## Macaca mulatta PGM3 – Phosphoacetylglucosamine mutase [F7FDZ2]

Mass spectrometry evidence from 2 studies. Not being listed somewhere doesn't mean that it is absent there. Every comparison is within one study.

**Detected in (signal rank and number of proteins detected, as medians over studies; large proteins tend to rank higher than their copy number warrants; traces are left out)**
  pancreas  rank 840 of 5300 (1 study)
  stomach  rank 1500 of 6600 (1 study)
  liver  rank 1700 of 4900 (1 study)
  fallopian tube  rank 2000 of 6400 (1 study)
  thyroid gland  rank 1800 of 5000 (1 study)
  seminal plasma  rank 1100 of 1600 (1 study)
  pituitary gland  rank 2400 of 7200 (1 study)
  duodenum  rank 2200 of 5900 (1 study)
  ovary  rank 2100 of 4400 (1 study)
  spleen  rank 2600 of 6400 (1 study)
  adrenal gland  rank 2800 of 7100 (1 study)
  ileocecum  rank 2500 of 5300 (1 study)
  aortic arch  rank 2400 of 4800 (1 study)
  kidney  rank 2800 of 5900 (1 study)
  hypothalamus  rank 2900 of 6100 (1 study)
  skin of back  rank 2800 of 5300 (1 study)
  femoral artery  rank 2300 of 3500 (1 study)
  hippocampus  rank 3200 of 5800 (1 study)
  lung  rank 3400 of 6200 (1 study)
  frontal pole  rank 3600 of 6000 (1 study)
  uterus  rank 3300 of 4800 (1 study)
  cecum  rank 4000 of 6500 (1 study)
  supramarginal gyrus  rank 3900 of 6200 (1 study)